**PC P-15:0_20:4**

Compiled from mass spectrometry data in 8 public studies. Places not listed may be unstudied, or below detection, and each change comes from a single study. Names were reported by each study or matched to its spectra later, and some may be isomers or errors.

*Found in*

• blood plasma (Mus musculus) — 3 studies
• blood plasma (Homo sapiens) — 1 study
• U2OS cells (Homo sapiens) — 1 study
• HT-1080 cells (Homo sapiens) — 1 study
• heart (Mus musculus) — 1 study
• heart ventricle (Mus musculus) — 1 study

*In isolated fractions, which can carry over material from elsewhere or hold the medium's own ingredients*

• skeletal muscle, mitochondria (Homo sapiens) — 1 study
• kidney cortex, mitochondria (Rattus norvegicus) — 1 study

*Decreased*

• alkylglycerol diet vs standard chow, in dilated cardiomyopathy — blood plasma of 26-week-old female mice — 1.7× (n=7)
• alkylglycerol diet vs standard chow, in non-transgenic mice — blood plasma of 26-week-old female mice — 2.1× (n=11)
• alkylglycerol diet vs standard chow, in dilated cardiomyopathy — blood plasma of 26-week-old male mice — 1.6× (n=8)